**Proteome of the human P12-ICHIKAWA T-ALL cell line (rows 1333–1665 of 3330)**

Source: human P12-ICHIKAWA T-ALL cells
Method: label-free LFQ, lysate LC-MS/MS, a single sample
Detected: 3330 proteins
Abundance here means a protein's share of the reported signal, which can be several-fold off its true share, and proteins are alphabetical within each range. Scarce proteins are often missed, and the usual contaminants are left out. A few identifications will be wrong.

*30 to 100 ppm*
gene,description
ABRACL,Costars family protein ABRACL
ACAD9,"Complex I assembly factor ACAD9, mitochondrial"
ACAP1,"Arf-GAP with coiled-coil, ANK repeat and PH domain-containing protein 1"
ACBD3,Golgi resident protein GCP60
ACSF3,"Malonate--CoA ligase ACSF3, mitochondrial"
ADD1,Alpha-adducin
ADI1,Acireductone dioxygenase
ADPRS,ADP-ribosylhydrolase ARH3
ALDH16A1,Aldehyde dehydrogenase family 16 member A1
AP1M1,AP-1 complex subunit mu-1
AP2M1,AP-2 complex subunit mu
AP3B1/AP3B2,AP-3 complex subunit beta-1
AP3D1,AP-3 complex subunit delta-1
APOBEC3G/APOBEC3F,DNA dC->dU-editing enzyme APOBEC-3G
ARF6,ADP-ribosylation factor 6
ARHGAP1,Rho GTPase-activating protein 1
ARHGAP45,Rho GTPase-activating protein 45
ARHGEF7,Rho guanine nucleotide exchange factor 7
ARMT1,Damage-control phosphatase ARMT1
ARRB2,Beta-arrestin-2
ASCC3,Activating signal cointegrator 1 complex subunit 3
ASF1B,Histone chaperone ASF1B
ATL3,Atlastin-3
ATP2B4,Plasma membrane calcium-transporting ATPase 4
ATP5ME,"ATP synthase F(0) complex subunit e, mitochondrial"
ATP5MF,"ATP synthase F(0) complex subunit f, mitochondrial"
B2M,Beta-2-microglobulin
BACC1,BPTF-associated chromatin complex component 1
BCL7A/BCL7B,B-cell CLL/lymphoma 7 protein family member A
BID,BH3-interacting domain death agonist
BOP1,Ribosome biogenesis protein BOP1
BUD31,Protein BUD31 homolog
BYSL,Bystin
BZW2,eIF5-mimic protein 1
C9orf78,Splicing factor C9orf78
CAB39,Calcium-binding protein 39
CARM1,Histone-arginine methyltransferase CARM1
CASP3,Caspase-3
CCDC124,Coiled-coil domain-containing protein 124
CD38,ADP-ribosyl cyclase/cyclic ADP-ribose hydrolase 1
CD5,T-cell surface glycoprotein CD5
CD59,CD59 glycoprotein
CDC20,Cell division cycle protein 20 homolog
CDC40,Pre-mRNA-processing factor 17
CDK11A/CDK11B,Cyclin-dependent kinase 11A
CELF2,CUGBP Elav-like family member 2
CGGBP1,CGG triplet repeat-binding protein 1
CKS1B,Cyclin-dependent kinases regulatory subunit 1
CLUH/PCDHAC2,Clustered mitochondria protein homolog
COPS5,COP9 signalosome complex subunit 5
COQ6,"Ubiquinone biosynthesis monooxygenase COQ6, mitochondrial"
CPOX,"Oxygen-dependent coproporphyrinogen-III oxidase, mitochondrial"
CPSF2,Cleavage and polyadenylation specificity factor subunit 2
CPSF7,Cleavage and polyadenylation specificity factor subunit 7
CSTF2T,Cleavage stimulation factor subunit 2 tau variant
CSTF3,Cleavage stimulation factor subunit 3
CTCF/CTCFL,Transcriptional repressor CTCF
CUL3,Cullin-3
CUL4A,Cullin-4A
CUL5,Cullin-5
CUTA,Protein CutA
CYB5R3,NADH-cytochrome b5 reductase 3
CYC1,"Cytochrome c1, heme protein, mitochondrial"
CYCS,Cytochrome c
DBI,Acyl-CoA-binding protein
DBR1,Lariat debranching enzyme
DCAF1,DDB1- and CUL4-associated factor 1
DDX50,ATP-dependent RNA helicase DDX50
DECR1,"2,4-dienoyl-CoA reductase [(3E)-enoyl-CoA-producing], mitochondrial"
DEF6,Differentially expressed in FDCP 6 homolog
DENR,Density-regulated protein
DFFA,DNA fragmentation factor subunit alpha
DGKA,Diacylglycerol kinase alpha
DHPS,Deoxyhypusine synthase
DIABLO,Diablo IAP-binding mitochondrial protein
DLST,"Dihydrolipoyllysine-residue succinyltransferase component of 2-oxoglutarate dehydrogenase complex, mitochondrial"
DNAJA3,"DnaJ homolog subfamily A member 3, mitochondrial"
DNAJB11,DnaJ homolog subfamily B member 11
DNAJC2,DnaJ homolog subfamily C member 2
DNPH1,5-hydroxymethyl-dUMP N-hydrolase
DPF2/DPF1/KAT6B,Zinc finger protein ubi-d4
ECHS1,"Enoyl-CoA hydratase, mitochondrial"
ECI2,Enoyl-CoA delta isomerase 2
EIF2B1,Translation initiation factor eIF2B subunit alpha
EIF2B3,Translation initiation factor eIF2B subunit gamma
EIF2B4,Translation initiation factor eIF2B subunit delta
ELF1/ELF4,ETS-related transcription factor Elf-1
ELOVL5,Very long chain fatty acid elongase 5
EML4,Echinoderm microtubule-associated protein-like 4
ENO2,Gamma-enolase
ENSA,Alpha-endosulfine
ENY2,Transcription and mRNA export factor ENY2
ERAP1,Endoplasmic reticulum aminopeptidase 1
ERP44,Endoplasmic reticulum resident protein 44
ESYT2,Extended synaptotagmin-2
EXOSC10,Exosome complex component 10
EXOSC7,Exosome complex component RRP42
FAF1,FAS-associated factor 1
FAM120A/FAM120A2P,Constitutive coactivator of PPAR-gamma-like protein 1
FAM162A,Protein FAM162A
FASTKD2,"FAST kinase domain-containing protein 2, mitochondrial"
FKBP8,Peptidyl-prolyl cis-trans isomerase FKBP8
FLII,Protein flightless-1 homolog
FRG1,Protein FRG1
FYB1,FYN-binding protein 1
GCDH,"Glutaryl-CoA dehydrogenase, mitochondrial"
GET3,ATPase GET3
GLYR1,Cytokine-like nuclear factor N-PAC
GNL1,Guanine nucleotide-binding protein-like 1
GNL2,Nucleolar GTP-binding protein 2
GNL3,Guanine nucleotide-binding protein-like 3
GNPDA1,Glucosamine-6-phosphate deaminase 1
GOLGA3,Golgin subfamily A member 3
GORASP2,Golgi reassembly-stacking protein 2
GPS1,COP9 signalosome complex subunit 1
GSK3B,Glycogen synthase kinase-3 beta
GSTM1/GSTM4,Glutathione S-transferase Mu 1
GTF2F1,General transcription factor IIF subunit 1
HDGFL2,Hepatoma-derived growth factor-related protein 2
HDLBP,Vigilin
HELLS,Lymphoid-specific helicase
HEXIM1,Protein HEXIM1
HINT2,Adenosine 5'-monophosphoramidase HINT2
HK2/HK3/HKDC1,Hexokinase-2
HM13,Signal peptide peptidase
HNRNPLL,Heterogeneous nuclear ribonucleoprotein L-like
IDH1,Isocitrate dehydrogenase [NADP] cytoplasmic
IGFBP2,Insulin-like growth factor-binding protein 2
ILKAP,Integrin-linked kinase-associated serine/threonine phosphatase 2C
IMPA1,Inositol monophosphatase 1
INTS3,Integrator complex subunit 3
IPO4,Importin-4
IPO9,Importin-9
ITGA4,Integrin alpha-4
ITGB1,Integrin beta-1
ITM2A,Integral membrane protein 2A
KDM3B,Lysine-specific demethylase 3B
KIF22,Kinesin-like protein KIF22
KIF4A/KIF4B/KIF6,Chromosome-associated kinesin KIF4A
KPNA1,Importin subunit alpha-5
KPNA3,Importin subunit alpha-4
KRI1,Protein KRI1 homolog
LAMP1,Lysosome-associated membrane glycoprotein 1
LGALS1,Galectin-1
LGALS9/LGALS9B/LGALS9C,Galectin-9
LIG3,DNA ligase 3
LNPEP,Leucyl-cystinyl aminopeptidase
LPXN,Leupaxin
LSM3,U6 snRNA-associated Sm-like protein LSm3
LZIC,Protein LZIC
LZTFL1,Leucine zipper transcription factor-like protein 1
MAGED2/TRO,Melanoma-associated antigen D2
MFAP1,Microfibrillar-associated protein 1
MIX23,Protein MIX23
MLEC,Malectin
MRPS22,Small ribosomal subunit protein mS22
MSI2,RNA-binding protein Musashi homolog 2
MTA1,Metastasis-associated protein MTA1
MTHFD2,"Bifunctional methylenetetrahydrofolate dehydrogenase/cyclohydrolase, mitochondrial"
MYDGF,Myeloid-derived growth factor
NAXE,NAD(P)H-hydrate epimerase
NCKAP1L,Nck-associated protein 1-like
NCLN,BOS complex subunit NCLN
NDUFA4,Cytochrome c oxidase subunit NDUFA4
NDUFA5,NADH dehydrogenase [ubiquinone] 1 alpha subcomplex subunit 5
NDUFB9,NADH dehydrogenase [ubiquinone] 1 beta subcomplex subunit 9
NDUFS2,"NADH dehydrogenase [ubiquinone] iron-sulfur protein 2, mitochondrial"
NDUFS3,"NADH dehydrogenase [ubiquinone] iron-sulfur protein 3, mitochondrial"
NDUFV1,"NADH dehydrogenase [ubiquinone] flavoprotein 1, mitochondrial"
NEDD4,E3 ubiquitin-protein ligase NEDD4
NLE1,Notchless protein homolog 1
NOC2L,Nucleolar complex protein 2 homolog
NOL6,Nucleolar protein 6
NOP10,H/ACA ribonucleoprotein complex subunit 3
NSD2,Histone-lysine N-methyltransferase NSD2
NUDCD1,NudC domain-containing protein 1
NUDT1,Oxidized purine nucleoside triphosphate hydrolase
NUFIP2,FMR1-interacting protein NUFIP2
NUP107,Nuclear pore complex protein Nup107
NUP37,Nucleoporin Nup37
NUP43,Nucleoporin Nup43
NUP62,Nuclear pore glycoprotein p62
NUP85,Nuclear pore complex protein Nup85
NUP88,Nuclear pore complex protein Nup88
OGFR,Opioid growth factor receptor
OSGEP,tRNA N6-adenosine threonylcarbamoyltransferase
PACSIN2,Protein kinase C and casein kinase substrate in neurons protein 2
PAG1,Phosphoprotein associated with glycosphingolipid-enriched microdomains 1
PAIP1,Polyadenylate-binding protein-interacting protein 1
PALM2AKAP2,PALM2-AKAP2 fusion protein
PAPOLA/PAPOLB,Poly(A) polymerase alpha
PAPSS1,Bifunctional 3'-phosphoadenosine 5'-phosphosulfate synthase 1
PBDC1,Protein PBDC1
PCLAF,PCNA-associated factor
PDCD4,Programmed cell death protein 4
PDCL3,Phosducin-like protein 3
PELP1,"Proline-, glutamic acid- and leucine-rich protein 1"
PGRMC1,Membrane-associated progesterone receptor component 1
PITHD1,PITH domain-containing protein 1
PITPNA,Phosphatidylinositol transfer protein alpha isoform
PKN1,Serine/threonine-protein kinase N1
PM20D2,Xaa-Arg dipeptidase
PMPCA,Mitochondrial-processing peptidase subunit alpha
PMPCB,Mitochondrial-processing peptidase subunit beta
PNPO,Pyridoxine-5'-phosphate oxidase
POGZ,Pogo transposable element with ZNF domain
POLD2,DNA polymerase delta subunit 2
POLDIP3,Polymerase delta-interacting protein 3
POLR2H,"DNA-directed RNA polymerases I, II, and III subunit RPABC3"
PPAT,Amidophosphoribosyltransferase
PPID,Peptidyl-prolyl cis-trans isomerase D
PPIL4,Peptidyl-prolyl cis-trans isomerase-like 4
PPP1R7,Protein phosphatase 1 regulatory subunit 7
PPP4C,Serine/threonine-protein phosphatase 4 catalytic subunit
PPP4R2,Serine/threonine-protein phosphatase 4 regulatory subunit 2
PPP6R1,Serine/threonine-protein phosphatase 6 regulatory subunit 1
PRKACB,cAMP-dependent protein kinase catalytic subunit beta
PRKD2/PRKD1/CDKL1/…,Serine/threonine-protein kinase D2
PRPF38B,Pre-mRNA-splicing factor 38B
PRPSAP2,Phosphoribosyl pyrophosphate synthase-associated protein 2
PRRC2A,Protein PRRC2A
PSMD9,26S proteasome non-ATPase regulatory subunit 9
PSME3IP1,PSME3-interacting protein
PSMG1,Proteasome assembly chaperone 1
PTPN11,Tyrosine-protein phosphatase non-receptor type 11
PTPN7,Tyrosine-protein phosphatase non-receptor type 7
PWP2,Periodic tryptophan protein 2 homolog
PYCR2,Pyrroline-5-carboxylate reductase 2
PYM1,Partner of Y14 and mago
QDPR,Dihydropteridine reductase
RAB2A,Ras-related protein Rab-2A
RAB8A,Ras-related protein Rab-8A
RAD23A,UV excision repair protein RAD23 homolog A
RANBP9,Ran-binding protein 9
RAP1A,Ras-related protein Rap-1A
RBM15,RNA-binding protein 15
RCN2,Reticulocalbin-2
RFC1,Replication factor C subunit 1
RIC8A,Chaperone Ric-8A
RIF1,Telomere-associated protein RIF1
RNF20,E3 ubiquitin-protein ligase BRE1A
RNMT,mRNA cap guanine-N(7) methyltransferase
RO60,RNA-binding protein RO60
RPAP3,RNA polymerase II-associated protein 3
RPIA,Ribose-5-phosphate isomerase
RTF1,RNA polymerase-associated protein RTF1 homolog
RTF2,Replication termination factor 2
RTN3,Reticulon-3
SAFB2,Scaffold attachment factor B2
SAMM50,Sorting and assembly machinery component 50 homolog
SCAF4,SR-related and CTD-associated factor 4
SCAF8,SR-related and CTD-associated factor 8
SCAMP3,Secretory carrier-associated membrane protein 3
SCCPDH,Saccharopine dehydrogenase-like oxidoreductase
SDHB,"Succinate dehydrogenase [ubiquinone] iron-sulfur subunit, mitochondrial"
SEC24C,Protein transport protein Sec24C
SEC61A1/SEC61A2,Protein transport protein Sec61 subunit alpha isoform 1
SEPHS1,"Selenide, water dikinase 1"
SIN3A,Paired amphipathic helix protein Sin3a
SLC2A1,"Solute carrier family 2, facilitated glucose transporter member 1"
SLC7A5/SLC7A7,Large neutral amino acids transporter small subunit 1
SLFN11,Schlafen family member 11
SLFN5/SLFN12/SLFN13/…,Schlafen family member 5
SMARCAD1,SWI/SNF-related matrix-associated actin-dependent regulator of chromatin subfamily A containing DEAD/H box 1
SMARCD1,SWI/SNF-related matrix-associated actin-dependent regulator of chromatin subfamily D member 1
SMIM24,Small integral membrane protein 24
SNX2,Sorting nexin-2
SNX5,Sorting nexin-5
SPAG9/MAPK8IP3,C-Jun-amino-terminal kinase-interacting protein 4
SPN,Leukosialin
SRP54,Signal recognition particle subunit SRP54
SRPRB,Signal recognition particle receptor subunit beta
SRSF10/SRSF12,Serine/arginine-rich splicing factor 10
SRSF4,Serine/arginine-rich splicing factor 4
SSR4,Translocon-associated protein subunit delta
STAT5A,Signal transducer and activator of transcription 5A
STAU2,Double-stranded RNA-binding protein Staufen homolog 2
STK4,Serine/threonine-protein kinase 4
SUCLA2,"Succinate--CoA ligase [ADP-forming] subunit beta, mitochondrial"
SUZ12,Polycomb protein SUZ12
SYMPK,Symplekin
TACC3,Transforming acidic coiled-coil-containing protein 3
TBCD,Tubulin-specific chaperone D
TBRG4,FAST kinase domain-containing protein 4
TCF7,Transcription factor 7
THOC1,THO complex subunit 1
THOC3,THO complex subunit 3
THOC5,THO complex subunit 5
THOC6,THO complex subunit 6
THUMPD1,THUMP domain-containing protein 1
TICAM2/TMED7,TIR domain-containing adapter molecule 2
TIMM44,Mitochondrial import inner membrane translocase subunit TIM44
TIMM50,Mitochondrial import inner membrane translocase subunit TIM50
TIMM8B,Mitochondrial import inner membrane translocase subunit Tim8 B
TIPRL,TIP41-like protein
TMEM33,Transmembrane protein 33
TOR1AIP1,Torsin-1A-interacting protein 1
TPD52L2,Tumor protein D54
TPM2,Tropomyosin beta chain
TRAPPC3,Trafficking protein particle complex subunit 3
TRIM33,E3 ubiquitin-protein ligase TRIM33
TRMT6,tRNA (adenine(58)-N(1))-methyltransferase non-catalytic subunit TRM6
TSNAX,Translin-associated protein X
TXLNA,Alpha-taxilin
UBA5,Ubiquitin-like modifier-activating enzyme 5
UBAP2,Ubiquitin-associated protein 2
UBE2T,Ubiquitin-conjugating enzyme E2 T
UBQLN4,Ubiquilin-4
UBR7,Putative E3 ubiquitin-protein ligase UBR7
UFC1,Ubiquitin-fold modifier-conjugating enzyme 1
UNC45A,Protein unc-45 homolog A
UQCRB,Cytochrome b-c1 complex subunit 7
UQCRFS1/UQCRFS1P1,"Cytochrome b-c1 complex subunit Rieske, mitochondrial"
UQCRH,"Cytochrome b-c1 complex subunit 6, mitochondrial"
USP11,Ubiquitin carboxyl-terminal hydrolase 11
USP9X/USP9Y,Ubiquitin carboxyl-terminal hydrolase 9X
VAMP3,Vesicle-associated membrane protein 3
VASP,Vasodilator-stimulated phosphoprotein
VAV1,Proto-oncogene vav
VBP1,Prefoldin subunit 3
VPS29,Vacuolar protein sorting-associated protein 29
WBP11,WW domain-binding protein 11
WDR70,WD repeat-containing protein 70
XRCC1,DNA repair protein XRCC1
YBX3,Y-box-binding protein 3
YY1/ZFP42,Transcriptional repressor protein YY1
ZC3H11A,Zinc finger CCCH domain-containing protein 11A
ZC3H15,Zinc finger CCCH domain-containing protein 15
ZC3H18,Zinc finger CCCH domain-containing protein 18
ZC3H4,Zinc finger CCCH domain-containing protein 4
ZMYM3,Zinc finger MYM-type protein 3
ZNF512,Zinc finger protein 512
ZRANB2,Zinc finger Ran-binding domain-containing protein 2